== GLA, Alpha-galactosidase, Bos taurus ==

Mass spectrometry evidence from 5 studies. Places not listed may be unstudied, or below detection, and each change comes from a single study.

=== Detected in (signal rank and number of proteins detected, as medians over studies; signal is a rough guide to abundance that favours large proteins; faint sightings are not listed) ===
  blastocyst — #800 of 2300 (1 study)
  endometrial epithelial cells — #700 of 1700 (1 study)
  vitreous humor — #740 of 1200 (1 study)
  myoblasts — #2000 of 4800 (1 study)
  kidney — #2700 of 5200 (1 study)

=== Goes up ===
  conventional differentiation medium vs undifferentiated myoblasts in myoblast medium, in primary bovine myoblast lines derived from skeletal muscle and expanded in culture: 2.1× (n=2)